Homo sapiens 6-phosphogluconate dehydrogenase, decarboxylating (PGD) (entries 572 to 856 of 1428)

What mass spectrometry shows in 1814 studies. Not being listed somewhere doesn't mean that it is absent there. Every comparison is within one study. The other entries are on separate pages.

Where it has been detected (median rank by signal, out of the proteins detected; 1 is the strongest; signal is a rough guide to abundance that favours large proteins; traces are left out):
• NCI-H1975 cells  rank 410 of 5500 (2 studies, 240 to 580)
• UMRC-2 cells  rank 270 of 2400 (1 study)
• pancreatic tumor epithelium  rank 310 of 3200 (1 study)
• HCA2 fibroblasts  rank 250 of 2000 (1 study)
• frontal cortex  rank 330 of 3500 (6 studies, 210 to 530)
• triple-negative breast cancer cells  rank 270 of 2300 (1 study)
• KMS-34 cells  rank 380 of 4700 (1 study)
• intrahepatic cholangiocarcinoma cell lines  rank 290 of 2700 (1 study)
• naive T cells  rank 420 of 5400 (1 study)
• brain  rank 390 of 4700 (5 studies, 260 to 700)
• giant cell tumor of bone cells  rank 480 of 7000 (1 study)
• neuroblastoma cells  rank 230 of 1600 (3 studies, 180 to 260)
• UPMM2 cells  rank 320 of 3000 (1 study)
• iPSC-derived astrocytes  rank 480 of 6800 (4 studies, 140 to 1400)
• bone marrow reticulocytes  rank 240 of 1700 (1 study)
• LS1034 cells  rank 520 of 7900 (1 study)
• HFFF-TERT fibroblasts (Homo sapiens with Human betaherpesvirus 5)  rank 490 of 7000 (2 studies, 280 to 690)
• SK-BR-3 cells  rank 440 of 5600 (3 studies, 320 to 1400)
• testicular peritubular cells  rank 300 of 2600 (2 studies, 230 to 360)
• skin mast cells  rank 320 of 2900 (1 study)
• KYSE-270 cells  rank 540 of 8300 (1 study)
• glioblastoma stem cells  rank 320 of 2900 (2 studies, 71 to 570)
• cerebellar white matter  rank 180 of 890 (1 study)
• WI-38 cells  rank 300 of 2500 (1 study)
• Mast97 cells  rank 550 of 8700 (1 study)
• breast tumor  rank 360 of 3700 (8 studies, middle half 300 to 470)
• UPMM3 cells  rank 340 of 3200 (1 study)
• cerebellum  rank 360 of 3700 (5 studies, 240 to 750)
• MDA-MB-231 cells  rank 380 of 4100 (40 studies, middle half 260 to 520)
• RMG-1 cells  rank 300 of 2500 (1 study)
• astrocytes (Homo sapiens with Severe acute respiratory syndrome coronavirus 2)  rank 450 of 5600 (1 study)
• small airway  rank 310 of 2600 (1 study)
• cerebral cortex  rank 410 of 4600 (6 studies, 190 to 690)
• kidney stone  rank 120 of 400 (1 study)
• SU.86.86 cells  rank 530 of 7900 (1 study)
• diffuse intrinsic pontine glioma cells  rank 310 of 2600 (1 study)
• SK-MEL-2 cells  rank 490 of 6600 (1 study)
• PC-3 and PC-3M cells  rank 310 of 2600 (1 study)
• ascending colon  rank 290 of 2300 (1 study)
• colon goblet cells  rank 500 of 6800 (1 study)
• cardiac fibroblasts  rank 350 of 3200 (2 studies, 310 to 380)
• CHLA-266 cells  rank 320 of 2700 (1 study)
• cartilage chondrocytes  rank 340 of 3100 (1 study)
• Caki-1 cells  rank 290 of 2200 (3 studies, 260 to 300)
• ARPE-19 cells  rank 500 of 6600 (2 studies, 240 to 760)
• Capan-2 cells  rank 300 of 2400 (3 studies, 180 to 500)
• tonsil  rank 370 of 3600 (2 studies, 350 to 390)
• kidney tubules  rank 440 of 5000 (1 study)
• SUIT-2 cells  rank 300 of 2300 (2 studies, 270 to 330)
• Hs 578T cells  rank 470 of 5600 (2 studies, 260 to 670)
• BEAS-2B cells  rank 310 of 2500 (3 studies, 140 to 330)
• patient-derived glioblastoma cells  rank 400 of 4100 (1 study)
• H441 cells  rank 540 of 7600 (3 studies, 480 to 810)
• thyroid  rank 280 of 1900 (3 studies, 220 to 720)
• MO3.13 cells  rank 270 of 1800 (4 studies, 150 to 410)
• myoblasts  rank 330 of 2700 (2 studies, 160 to 490)
• HPNE cells  rank 440 of 4900 (1 study)
• PANC-1 and stellate cell co-culture  rank 300 of 2200 (1 study)
• RCC4 cells  rank 510 of 6300 (1 study)
• induced hepatocytes  rank 490 of 5900 (1 study)
• adrenal medulla  rank 320 of 2400 (1 study)
• pancreatic islets  rank 440 of 4700 (3 studies, 370 to 470)
• podocytes  rank 330 of 2700 (2 studies, 280 to 380)
• pancreatic tumor stroma  rank 290 of 1900 (1 study)
• NT2 cells  rank 510 of 6100 (2 studies, 210 to 810)
• BJ fibroblasts  rank 330 of 2500 (1 study)
• low-grade serous ovarian carcinoma cell lines  rank 490 of 5500 (1 study)
• T24 cells  rank 440 of 4400 (4 studies, 200 to 1200)
• articular chondrocytes  rank 420 of 4000 (2 studies, 380 to 460)
• CHME3 cells  rank 410 of 3800 (1 study)
• seminal plasma  rank 190 of 780 (1 study)
• T cells  rank 410 of 3700 (7 studies, 210 to 780)
• HMEC-1 cells  rank 390 of 3300 (1 study)
• pancreatic stroma  rank 300 of 2000 (1 study)
• exocrine pancreas  rank 520 of 5800 (2 studies, 300 to 730)
• subplate  rank 200 of 830 (1 study)
• DKFZ-BT66 cells  rank 520 of 5700 (1 study)
• CD4+ T cells  rank 490 of 5200 (4 studies, 350 to 1500)
• AMO-1 cells  rank 430 of 3900 (2 studies, 420 to 440)
• buccal epithelial cells  rank 140 of 440 (1 study)
• C-28/I2 cells  rank 420 of 3800 (1 study)
• vagina (microbial community with Homo sapiens)  rank 160 of 520 (1 study)
• hippocampus  rank 440 of 4100 (4 studies, 320 to 1100)
• A1847 cells  rank 450 of 4400 (1 study)
• umbilical cord blood  rank 320 of 2200 (1 study)
• PeTa cells  rank 420 of 3700 (1 study)
• fibroblasts (Homo sapiens with Murine respirovirus)  rank 590 of 7300 (1 study)
• CD4+CCR6+ T cells  rank 490 of 5000 (1 study)
• breast  rank 330 of 2300 (6 studies, 190 to 390)
• MAST109 cells  rank 650 of 8700 (1 study)
• KKU-100 cells  rank 79 of 130 (1 study)
• mammary gland  rank 220 of 950 (1 study)
• RPTEC/TERT1 cells  rank 410 of 3300 (2 studies, 400 to 410)
• TIG-3 cells  rank 570 of 6700 (1 study)
• naive B cells  rank 400 of 3300 (2 studies, 400 to 410)
• bone marrow stromal stem cells  rank 430 of 3700 (1 study)
• iPSC-derived endothelial cells  rank 580 of 6700 (1 study)
• MDA-MB-436 cells  rank 290 of 1600 (1 study)
• LN-18 cells  rank 340 of 2300 (1 study)
• cardiac organoids  rank 510 of 5200 (2 studies, 470 to 560)
• JHOC-5 cells  rank 590 of 6900 (2 studies, 440 to 730)
• fibroblasts  rank 540 of 5700 (6 studies, 340 to 790)
• HSMM-C3 cells  rank 460 of 4100 (1 study)
• pancreatic cancer cells  rank 570 of 6300 (3 studies, 160 to 710)
• substantia nigra  rank 410 of 3200 (4 studies, 340 to 530)
• CD8+ T cells  rank 350 of 2400 (4 studies, 220 to 510)
• UM-UC-3 cells  rank 460 of 4100 (2 studies, 330 to 600)
• urinary bladder  rank 400 of 3100 (2 studies, 350 to 450)
• MEL202 R625G-DEG cells  rank 650 of 7900 (1 study)
• CD8+ T cell clones  rank 390 of 2800 (1 study)
• SUIT-2.028 cells  rank 300 of 1700 (1 study)
• lymph node  rank 330 of 2000 (1 study)
• meninges  rank 380 of 2800 (2 studies, 370 to 400)
• thoracic aorta  rank 600 of 6800 (1 study)
• frontal lobe  rank 400 of 3000 (1 study)
• striatum  rank 210 of 840 (1 study)
• hTERT-BJ-5ta fibroblasts  rank 360 of 2300 (1 study)
• low-grade serous ovarian cancer cells  rank 430 of 3400 (1 study)
• lung alveoli  rank 300 of 1700 (1 study)
• alveoli  rank 280 of 1400 (1 study)
• KGN cells  rank 470 of 4100 (3 studies, 240 to 530)
• adrenal gland  rank 590 of 6300 (3 studies, 360 to 750)
• hepatocytes  rank 440 of 3500 (7 studies, 270 to 800)
• skin  rank 370 of 2400 (14 studies, middle half 310 to 510)
• iris  rank 390 of 2800 (1 study)
• OCI-AML3 cells  rank 490 of 4300 (3 studies, 430 to 760)
• Merkel cell carcinoma xenograft tumor (Homo sapiens with Mus musculus)  rank 780 of 11000 (1 study)
• glomerulus  rank 300 of 1600 (6 studies, 200 to 770)
• Huh7 xenograft tumor (Homo sapiens with Mus musculus)  rank 500 of 4400 (1 study)
• OVCAR-8 cells  rank 590 of 6000 (3 studies, 420 to 1100)
• exocrine pancreas parenchyma  rank 380 of 2500 (1 study)
• cerebellar cortex  rank 260 of 1100 (2 studies, 190 to 320)
• bone marrow mesenchymal stromal cells  rank 530 of 4800 (2 studies, 320 to 740)
• distal colon  rank 300 of 1600 (1 study)
• meningioma  rank 310 of 1600 (2 studies, 220 to 390)
• semen  rank 270 of 1300 (2 studies, 210 to 340)
• colon  rank 500 of 4300 (9 studies, middle half 430 to 540)
• HLE-B3 cells  rank 520 of 4600 (1 study)
• spleen  rank 440 of 3200 (1 study)
• ACHN cells  rank 450 of 3400 (1 study)
• SK-MEL-239 cells  rank 520 of 4700 (1 study)
• HD-MB03 cells  rank 500 of 4300 (2 studies, 190 to 810)
• OV231 cells  rank 650 of 7200 (1 study)
• MNT-1 cells  rank 580 of 5800 (2 studies, 310 to 860)
• aortic valve  rank 480 of 3800 (1 study)
• metastatic pancreatic ductal adenocarcinoma tumor  rank 640 of 7000 (1 study)
• activated CD4+ T cells  rank 450 of 3400 (1 study)
• pancreatic neuroendocrine neoplasm  rank 650 of 7000 (1 study)
• OE33 cells  rank 530 of 4600 (2 studies, 380 to 670)
• B cells  rank 420 of 2900 (3 studies, 330 to 1400)
• iPSC-derived skeletal muscle cells  rank 270 of 1200 (1 study)
• dorsal subventricular zone  rank 220 of 770 (1 study)
• craniopharyngioma  rank 480 of 3600 (1 study)
• dentate gyrus  rank 560 of 4900 (1 study)
• HFF-1 cells (Homo sapiens with Human betaherpesvirus 5)  rank 570 of 5100 (1 study)
• HPAF-II cells  rank 420 of 2700 (3 studies, 400 to 760)
• sweat  rank 240 of 920 (2 studies, 240 to 250)
• 451Lu cells  rank 510 of 4000 (1 study)
• astrocytes (Homo sapiens with Human immunodeficiency virus 1 with Severe acute respiratory syndrome coronavirus 2)  rank 610 of 5600 (1 study)
• A431/CCKBR cells  rank 490 of 3500 (1 study)
• C-33 A cells  rank 300 of 1400 (1 study)
• gastric tumor tissue  rank 320 of 1500 (1 study)
• KCNR cells  rank 780 of 8700 (1 study)
• colorectal adenoma  rank 600 of 5200 (2 studies, 260 to 940)
• spinal cord  rank 240 of 820 (1 study)
• A375R cells  rank 630 of 5600 (1 study)
• foreskin fibroblasts  rank 460 of 3000 (3 studies, 190 to 1200)
• intestinal organoid monolayers (Homo sapiens with microbial community)  rank 660 of 6300 (1 study)
• Patu-T cells  rank 440 of 2800 (1 study)
• SK-N-SH cells (Homo sapiens with West Nile virus)  rank 470 of 3200 (1 study)
• SK-N-SH cells (Homo sapiens with Japanese encephalitis virus)  rank 480 of 3200 (1 study)
• kidney cortex  rank 470 of 3100 (3 studies, 440 to 610)
• H1688 cells  rank 390 of 2200 (1 study)
• lateral ganglionic eminence  rank 240 of 770 (1 study)
• hepatic stellate cells  rank 680 of 6400 (1 study)
• BT12 cells  rank 410 of 2400 (1 study)
• MelJuSo cells  rank 610 of 5000 (2 studies, 420 to 790)
• hepatocyte spheroids  rank 490 of 3200 (3 studies, 340 to 580)
• fibroblastic foci  rank 390 of 2000 (2 studies, 340 to 430)
• skeletal muscle organoids  rank 260 of 920 (1 study)
• liver spheroids  rank 530 of 3700 (2 studies, 490 to 570)
• glomeruli  rank 350 of 1600 (3 studies, 330 to 480)
• proximal colon  rank 350 of 1600 (1 study)
• 3D intestinal model  rank 290 of 1100 (1 study)
• SK-N-SH cells  rank 510 of 3300 (1 study)
• parietal cortex  rank 540 of 3700 (1 study)
• QH cells  rank 530 of 3500 (1 study)
• sensorimotor cortex  rank 510 of 3200 (1 study)
• prostate  rank 450 of 2500 (4 studies, 400 to 560)
• abdominal aorta  rank 220 of 600 (1 study)
• HEK293T cells (Homo sapiens with Human immunodeficiency virus 2)  rank 260 of 810 (1 study)
• EBC-1 cells  rank 640 of 5000 (2 studies, 130 to 1100)
• alveolar type 2 epithelial cells  rank 460 of 2600 (1 study)
• stratum corneum  rank 540 of 3500 (1 study)
• endometrial organoids  rank 300 of 1100 (1 study)
• medial ganglionic eminence  rank 250 of 760 (1 study)
• AC16 cells (Homo sapiens with Severe acute respiratory syndrome coronavirus 2)  rank 600 of 4400 (1 study)
• bone marrow plasma cells  rank 640 of 4900 (2 studies, 380 to 900)
• menstrual blood-derived mesenchymal stem cells  rank 330 of 1300 (1 study)
• hCMEC/D3 cells  rank 680 of 5500 (2 studies, 360 to 990)
• ovary  rank 550 of 3600 (2 studies, 540 to 560)
• paraganglioma  rank 540 of 3500 (1 study)
• left atrium  rank 670 of 5300 (1 study)
• myoblasts (Homo sapiens with Zika virus)  rank 530 of 3300 (1 study)
• kidney  rank 510 of 3100 (8 studies, middle half 330 to 520)
• mitral valve  rank 500 of 3000 (1 study)
• ileal surface epithelium  rank 300 of 1100 (1 study)
• B-ALL cells  rank 400 of 1800 (1 study)
• prostate cancer cells  rank 790 of 7100 (3 studies, 200 to 1800)
• ABC-1 cells  rank 540 of 3300 (1 study)
• pheochromocytoma cells  rank 570 of 3600 (1 study)
• JJN-3 cells  rank 870 of 8400 (1 study)
• placenta  rank 380 of 1600 (3 studies, 220 to 570)
• RH36 cells  rank 620 of 4300 (1 study)
• terminal ileum  rank 370 of 1500 (1 study)
• Panc 10.05 cells  rank 710 of 5500 (1 study)
• middle temporal gyrus  rank 540 of 3200 (1 study)
• NCI-H23 cells  rank 710 of 5400 (2 studies, 680 to 730)
• SQ20B cells  rank 550 of 3200 (1 study)
• NCI-H1568 cells  rank 820 of 7200 (1 study)
• OMM2.5 cells  rank 560 of 3400 (1 study)
• cerebral arteries  rank 200 of 430 (1 study)
• temporal lobe  rank 600 of 3800 (1 study)
• NCI-H1650 cells  rank 570 of 3300 (1 study)
• occipital cortex  rank 610 of 3800 (1 study)
• colon submucosa/wall  rank 540 of 3000 (1 study)
• SiHa cells (Homo sapiens with Human papillomavirus type 16)  rank 620 of 3900 (1 study)
• brain capillary  rank 200 of 390 (1 study)
• prefrontal cortex  rank 400 of 1600 (3 studies, 160 to 580)
• duodenum  rank 370 of 1300 (2 studies, 280 to 450)
• NLF cells  rank 600 of 3600 (1 study)
• MDA-MB-231-LM2 cells  rank 750 of 5600 (1 study)
• brain parenchyma  rank 240 of 570 (1 study)
• WPMY-1 cells  rank 570 of 3100 (1 study)
• synovial fluid  rank 200 of 400 (2 studies)
• H292 cells  rank 420 of 1700 (1 study)
• NBL-S cells  rank 640 of 3900 (1 study)
• rectal cancer  rank 650 of 4000 (1 study)
• induced regulatory T cells  rank 610 of 3500 (1 study)
• 3D intestinal model (Homo sapiens with Entamoeba histolytica)  rank 360 of 1200 (1 study)
• infected red blood cells (Plasmodium falciparum with Homo sapiens)  rank 450 of 1900 (1 study)
• maternal-fetal contact region  rank 360 of 1200 (1 study)
• pancreas  rank 620 of 3600 (6 studies, 420 to 1000)
• KM12 cells  rank 770 of 5500 (2 studies, 580 to 970)
• JSQ-3 cells  rank 610 of 3300 (1 study)
• small intestine epithelium  rank 320 of 890 (1 study)
• cartilage  rank 270 of 620 (1 study)
• carotid artery  rank 500 of 2200 (1 study)
• cardiac microtissue  rank 630 of 3300 (1 study)
• mature scar  rank 410 of 1400 (1 study)
• motor cortex  rank 610 of 3000 (1 study)
• right atrium  rank 800 of 5200 (2 studies, 750 to 850)
• CuFi-5 cells  rank 670 of 3700 (1 study)
• SaOS-2 cells  rank 810 of 5400 (2 studies, 45 to 1600)
• epidermis  rank 510 of 2100 (4 studies, 180 to 890)
• HK-2 cells (Homo sapiens with Severe acute respiratory syndrome coronavirus 2)  rank 750 of 4300 (1 study)
• uterosacral ligament  rank 340 of 870 (1 study)
• temporal cortex  rank 800 of 4800 (2 studies, 670 to 920)
• follicular fluid  rank 360 of 980 (1 study)
• breast cell lines  rank 560 of 2300 (1 study)
• dental plaque (microbial community with Homo sapiens)  rank 570 of 2500 (1 study)
• HK-2 cells  rank 780 of 4600 (2 studies, 650 to 920)
• lung airway cells  rank 460 of 1500 (1 study)
• infrarenal aorta  rank 580 of 2300 (1 study)
• epidermal keratinocytes  rank 650 of 2900 (3 studies, 540 to 1100)
• PL45 cells  rank 600 of 2500 (1 study)
• SCC61 cells  rank 690 of 3300 (1 study)
• left ventricle  rank 860 of 5000 (5 studies, 690 to 1500)
• cerebral thrombus  rank 280 of 530 (1 study)
• amygdala  rank 510 of 1700 (1 study)
• OMM2.3 cells  rank 710 of 3300 (1 study)
• dermal interstitial fluid  rank 440 of 1300 (1 study)
• adipose-derived stem cells  rank 690 of 3100 (1 study)
• perirhinal cortex  rank 880 of 4900 (1 study)
• vertebral bone  rank 240 of 360 (1 study)
• epithelial cells  rank 680 of 2900 (1 study)
• gastric tumor tissue immune cells  rank 510 of 1600 (1 study)
• conventional CD4+ T cells  rank 700 of 3000 (1 study)
• gastric tumor stroma  rank 510 of 1500 (1 study)
• breast milk  rank 280 of 460 (1 study)
• VM-Cub-1 cells  rank 640 of 2400 (1 study)
• SiHa cells  rank 500 of 1400 (1 study)
• NCI-H292 cells  rank 590 of 2000 (1 study)
• right ventricle myocardium  rank 680 of 2600 (1 study)
• intestine  rank 650 of 2400 (2 studies, 420 to 880)